## Fructose-bisphosphate aldolase (fba), Staphylococcus aureus

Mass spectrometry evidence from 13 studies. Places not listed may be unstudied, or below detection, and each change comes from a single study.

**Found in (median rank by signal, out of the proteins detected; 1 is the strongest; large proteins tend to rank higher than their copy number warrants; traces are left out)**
cultured cells: no. 34 of 1300 (11 studies, middle half 18 to 60)

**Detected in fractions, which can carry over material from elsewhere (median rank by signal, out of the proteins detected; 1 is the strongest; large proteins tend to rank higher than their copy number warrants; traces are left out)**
cultured cells, culture medium: no. 68 of 950 (2 studies, 45 to 91)
cultured cells, cell surface: no. 98 of 560 (1 study)

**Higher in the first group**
Stk1 (pknB) disruption vs control sdrE disruption [Staphylococcus aureus USA300 JE2 transposon mutants grown overnight in Todd Hewitt broth]: 1.8× (n=4)
6 h vs 3 h of growth [secreted proteins from Staphylococcus aureus USA300 LAC cultures grown in TSB]: 1.5× (n=4)

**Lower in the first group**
growth in milk vs growth on BHI [Staphylococcus aureus JE2 (MRSA) cultures grown on agar]: 4.8× (n=5)
growth in milk vs growth on bovine serum [Staphylococcus aureus JE2 (MRSA) cultures grown on agar]: 3.6× (n=5)